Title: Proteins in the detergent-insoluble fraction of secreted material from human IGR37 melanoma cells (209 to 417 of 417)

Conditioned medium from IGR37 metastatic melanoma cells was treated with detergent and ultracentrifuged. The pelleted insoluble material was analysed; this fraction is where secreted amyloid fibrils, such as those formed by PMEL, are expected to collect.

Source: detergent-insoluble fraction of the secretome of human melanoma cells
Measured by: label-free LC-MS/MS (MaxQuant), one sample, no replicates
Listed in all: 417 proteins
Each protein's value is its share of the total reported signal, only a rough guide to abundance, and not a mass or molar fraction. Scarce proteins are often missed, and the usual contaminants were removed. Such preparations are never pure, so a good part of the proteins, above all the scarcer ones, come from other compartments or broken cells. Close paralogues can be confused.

VIM: 0.052%, annotated in: cytoplasm and cytoskeleton; COPA: 0.051%, annotated in: cytoplasm and Golgi; IL1RAP: 0.051%, annotated in: cell membrane and secreted; FH: 0.051%, annotated in: mitochondrion and cytoplasm; PHGDH: 0.051%; DNAJA2: 0.05%, annotated in: membrane; DDX46: 0.049%, annotated in: nucleus and cajal body; CTNND1: 0.049%, annotated in: cell junction and adherens junction; RACGAP1: 0.049%, annotated in: nucleus and cytoplasm; MYO1C: 0.049%, annotated in: cytoplasm and nucleus; HNRNPM: 0.048%, annotated in: nucleus and nucleolus; CAD: 0.047%, annotated in: cytoplasm and nucleus; QARS1: 0.047%, annotated in: cytoplasm and cytosol; HSPA4: 0.047%, annotated in: cytoplasm; DKC1: 0.047%, annotated in: nucleus and nucleolus; RAB1B: 0.047%, annotated in: cytoplasm and membrane; CAND1: 0.046%, annotated in: cytoplasm and nucleus; DNM2/DNM3: 0.046%, annotated in: cytoplasm and cytoskeleton; APP: 0.046%, annotated in: cell membrane and membrane; GMPS: 0.046%, annotated in: cytoplasm and cytosol; DHX16: 0.045%, annotated in: nucleus and nucleoplasm; CTNNA1/CTNNA2: 0.045%, annotated in: cytoplasm and cytoskeleton; WDR81: 0.044%, annotated in: early endosome membrane and late endosome membrane.
PARP1: 0.043%, annotated in: chromosome and nucleus; EIF2S2: 0.042%, annotated in: cytoplasm and cytosol; PSMD2: 0.042%; DDX39B: 0.042%; CTTN: 0.041%, annotated in: cytoplasm and cytoskeleton; PAM: 0.041%, annotated in: cytoplasmic vesicle and secretory vesicle membrane; PGD: 0.041%, annotated in: cytoplasm; EIF2S3/EIF2S3B: 0.04%, annotated in: cytoplasm and cytosol; TRIM25: 0.04%, annotated in: cytoplasm and stress granule; TOLLIP: 0.04%, annotated in: cytoplasm and endosome; IDH1: 0.039%, annotated in: cytoplasm and cytosol; CORO1C: 0.039%, annotated in: cell membrane and cell projection; FARP1/FARP2: 0.039%, annotated in: cell membrane and synapse; EPG5: 0.039%, annotated in: cytoplasm and perinuclear region; CHMP1A: 0.038%, annotated in: cytoplasm and endosome membrane; CAT: 0.038%, annotated in: peroxisome; ILF3: 0.037%, annotated in: nucleus and nucleolus; RPSA: 0.037%, annotated in: cell membrane and cytoplasm; SEPT9: 0.037%; SEPTIN7: 0.037%, annotated in: cytoplasm and chromosome; CACYBP: 0.036%, annotated in: nucleus and cytoplasm; RTCB: 0.036%, annotated in: nucleus and cytoplasm; ATP6V1C1: 0.036%, annotated in: cytoplasmic vesicle and secretory vesicle.
VCL: 0.036%, annotated in: cell membrane and cell junction; AP3B1: 0.036%, annotated in: cytoplasmic vesicle and clathrin-coated vesicle membrane; RAB29: 0.035%, annotated in: cell membrane and cytoplasm; DHX15: 0.035%, annotated in: nucleus and nucleolus; PCBP1: 0.034%, annotated in: nucleus and cytoplasm; RPL17: 0.034%, annotated in: cytoplasm; PGM1: 0.033%, annotated in: cytoplasm; PDIA6: 0.033%, annotated in: endoplasmic reticulum and cell membrane; EIF3I: 0.032%, annotated in: cytoplasm; KIT: 0.032%, annotated in: cell membrane and cytoplasm; AP1G1: 0.032%, annotated in: Golgi and cytoplasmic vesicle; SHMT2: 0.032%, annotated in: mitochondrion and cytoplasm; YWHAQ: 0.031%, annotated in: cytoplasm; NOP56: 0.031%, annotated in: nucleus and nucleolus; SUPT16H: 0.031%, annotated in: nucleus and chromosome; CHMP2B: 0.03%, annotated in: cytoplasm and cytosol; QPRT: 0.03%; NOP2: 0.03%, annotated in: nucleus and nucleolus; HK1: 0.029%, annotated in: mitochondrion and cytoplasm; VASP: 0.029%, annotated in: cytoplasm and cytoskeleton; TYRP1: 0.029%, annotated in: melanosome membrane; BZW2: 0.029%, annotated in: cytoplasm; ECH1: 0.029%, annotated in: mitochondrion and peroxisome.
CHST11: 0.028%, annotated in: Golgi; SCPEP1: 0.028%, annotated in: secreted; YWHAB: 0.027%, annotated in: cytoplasm and melanosome; ZFC3H1: 0.026%, annotated in: nucleus; CIT: 0.026%, annotated in: cytoplasm; RPS16: 0.026%, annotated in: cytoplasm and nucleus; CUL1: 0.026%; HADHB: 0.025%, annotated in: mitochondrion and endoplasmic reticulum; GPI: 0.025%, annotated in: cytoplasm and secreted; STX7: 0.025%, annotated in: early endosome membrane; HNRNPU: 0.025%, annotated in: nucleus and chromosome; SMC4: 0.025%, annotated in: nucleus and cytoplasm; MYO1B: 0.025%; RPL26L1/RPL26: 0.025%; DDB1: 0.025%, annotated in: cytoplasm and nucleus; IMPDH2: 0.025%, annotated in: cytoplasm and nucleus; IARS1: 0.025%, annotated in: cytoplasm and cytosol; MCM6: 0.024%, annotated in: nucleus and chromosome; CPNE3/CPNE8/CPNE5/…: 0.024%, annotated in: nucleus and cytoplasm; TALDO1: 0.024%, annotated in: nucleus and cytoplasm; YARS1: 0.024%, annotated in: cytoplasm and nucleus; SLC12A7: 0.024%, annotated in: cell membrane; TUFM: 0.024%, annotated in: mitochondrion.
ANXA5: 0.024%; AHSA1: 0.024%, annotated in: cytoplasm and cytosol; ATIC: 0.023%, annotated in: cytoplasm and cytosol; LAMB2: 0.023%, annotated in: secreted and extracellular space; NQO2: 0.023%, annotated in: cytoplasm; PLEKHA5: 0.022%, annotated in: cytoplasm; DLG1: 0.022%; DDR2/DDR1: 0.022%, annotated in: cell membrane; ITCH: 0.022%, annotated in: cell membrane and cytoplasm; DDX6: 0.022%, annotated in: cytoplasm and p-body; THRAP3: 0.022%, annotated in: nucleus and nucleoplasm; RHEB: 0.022%, annotated in: endomembrane system and lysosome; DNAJC13: 0.022%, annotated in: early endosome and early endosome membrane; EIF2A: 0.021%; PTPN11: 0.021%, annotated in: cytoplasm and nucleus; PPM1F: 0.021%; ERP44: 0.02%, annotated in: endoplasmic reticulum; MGAT5: 0.02%, annotated in: Golgi and secreted; DPYSL2: 0.02%, annotated in: cytoplasm and cytosol; KPNA4: 0.02%, annotated in: cytoplasm and nucleus; PRPF19: 0.019%, annotated in: nucleus and nucleoplasm; UBR4: 0.019%, annotated in: cytoplasm and cytoskeleton; TRIM28: 0.019%, annotated in: nucleus.
HP1BP3: 0.019%, annotated in: nucleus and chromosome; HDGFL2: 0.019%, annotated in: nucleus and cytoplasm; LYST: 0.018%, annotated in: cytoplasm; MTA2/MTA3: 0.018%, annotated in: nucleus; SRP14: 0.018%, annotated in: cytoplasm; EIF3H: 0.018%, annotated in: cytoplasm; SRGAP2/SRGAP2B: 0.018%, annotated in: cell membrane and cell projection; MATN2: 0.018%, annotated in: secreted; USP5: 0.018%, annotated in: cytoplasm and stress granule; PRKAR1A/PRKAR1B: 0.017%, annotated in: cell membrane; SNX2: 0.017%, annotated in: early endosome membrane and cell projection; L1CAM: 0.017%, annotated in: cell membrane and cell projection; CCDC22: 0.016%, annotated in: endosome and cytoplasm; XRCC5: 0.016%, annotated in: nucleus and nucleolus; MROH1: 0.016%, annotated in: lysosome; IPO9: 0.016%, annotated in: cytoplasm and nucleus; LPL: 0.016%, annotated in: cell membrane and secreted; DNAJC7: 0.016%, annotated in: cytoplasm and nucleus; STAG2: 0.016%, annotated in: nucleus and chromosome; XPO7: 0.015%, annotated in: cytoplasm and nucleus; GANAB: 0.015%, annotated in: endoplasmic reticulum and Golgi; DDX42: 0.015%, annotated in: cytoplasm and nucleus; PPID: 0.015%, annotated in: cytoplasm and nucleus.
TRPV2: 0.015%, annotated in: cell membrane and cytoplasm; NARS1: 0.014%, annotated in: cytoplasm; LZTS1: 0.014%, annotated in: cytoplasm and cell membrane; PLD1: 0.014%, annotated in: cytoplasm and perinuclear region; RBMX/RBMXL2: 0.014%, annotated in: nucleus; SPAG9: 0.014%, annotated in: cytoplasm and perinuclear region; BMP1/TLL2: 0.013%, annotated in: Golgi and secreted; EIF5B: 0.013%, annotated in: cytoplasm; EXOC8: 0.012%, annotated in: cytoplasm and perinuclear region; NUP93: 0.012%, annotated in: nucleus and nuclear pore complex; P4HB: 0.012%, annotated in: endoplasmic reticulum and melanosome; COPG2: 0.012%, annotated in: cytoplasm and cytosol; JAK1: 0.012%, annotated in: endomembrane system; CAPN1: 0.012%, annotated in: cytoplasm and cell membrane; STOM: 0.012%, annotated in: cell membrane and cytoplasm; SRP68: 0.012%, annotated in: cytoplasm and nucleus; MYH14: 0.012%; SNX9: 0.012%, annotated in: cytoplasmic vesicle membrane and cell membrane; LARS1: 0.012%, annotated in: cytoplasm; IFI16: 0.011%, annotated in: nucleus and cytoplasm; CTNNB1: 0.011%, annotated in: cytoplasm and nucleus; RPS23: 0.011%, annotated in: cytoplasm and cytosol; VGF: 0.011%, annotated in: secreted and cytoplasmic vesicle.
EIF4G1: 0.011%, annotated in: cytoplasm and nucleus; TPP2: 0.011%, annotated in: cytoplasm and nucleus; HDLBP: 0.011%, annotated in: cytoplasm and nucleus; CD109: 0.01%, annotated in: cell membrane; PSMD11: 0.01%, annotated in: nucleus and cytoplasm; ABCC5/ABCC2: 0.0096%, annotated in: basolateral cell membrane and Golgi; PELO: 0.0095%, annotated in: cytoplasm; RASA3: 0.0094%, annotated in: cell membrane; AIFM1: 0.0093%, annotated in: mitochondrion and cytoplasm; PDIA3: 0.0091%, annotated in: endoplasmic reticulum and melanosome; SERINC1: 0.009%, annotated in: endoplasmic reticulum; EIF3C/EIF3CL: 0.009%, annotated in: cytoplasm; PTBP1/PTBP3: 0.0089%, annotated in: nucleus; UPF1: 0.0089%, annotated in: cytoplasm and p-body; SRSF7: 0.0087%, annotated in: nucleus and cytoplasm; ARL8B: 0.0087%, annotated in: late endosome membrane and lysosome; TRMT1: 0.0081%, annotated in: mitochondrion and nucleus; PRPF6: 0.008%, annotated in: nucleus and nucleoplasm; RPS6KA3/RPS6KA1: 0.0079%, annotated in: nucleus and cytoplasm; CCDC50: 0.0078%, annotated in: cytoplasm; PPM1G: 0.0077%, annotated in: cytoplasm and membrane; ARHGAP17: 0.0074%, annotated in: membrane and cytoplasm; COL4A1/COL4A5: 0.0073%, annotated in: secreted and extracellular space.
DIP2A: 0.0073%, annotated in: cell membrane and mitochondrion; TCOF1: 0.0072%, annotated in: nucleus and nucleolus; PDS5B: 0.0071%, annotated in: nucleus; RRBP1: 0.007%, annotated in: endoplasmic reticulum; GCN1: 0.0067%, annotated in: cytoplasm; OXCT1: 0.0066%, annotated in: mitochondrion; VPS37C: 0.0065%, annotated in: late endosome membrane; COL12A1: 0.0064%, annotated in: secreted and extracellular space; ST13/ST13P4/ST13P5: 0.0059%, annotated in: cytoplasm; IMPA2: 0.0057%, annotated in: cytoplasm; HCFC1: 0.0056%, annotated in: cytoplasm and nucleus; CC2D1A: 0.0055%, annotated in: cytoplasm and nucleus; ARHGEF2: 0.0055%, annotated in: cytoplasm and cytoskeleton; PI4KA: 0.0051%, annotated in: cytoplasm and cell membrane; FUBP3/FUBP1/KHSRP: 0.0049%, annotated in: nucleus; RAB35: 0.0048%, annotated in: cell membrane and membrane; TMEM268: 0.0047%, annotated in: cell membrane; DNAJC2: 0.0046%, annotated in: nucleus and cytoplasm; SCRIB: 0.0039%, annotated in: cell membrane and cell junction; PKP1: 0.0038%, annotated in: cell junction and desmosome; CACHD1: 0.0036%, annotated in: membrane; SBNO1/SBNO2: 0.0029%, annotated in: nucleus; SFPQ: 0.0025%, annotated in: nucleus and cytoplasm.
CTPS1: 0.0019%, annotated in: cytoplasm and cytosol; PRPF8: 0.0011%, annotated in: nucleus.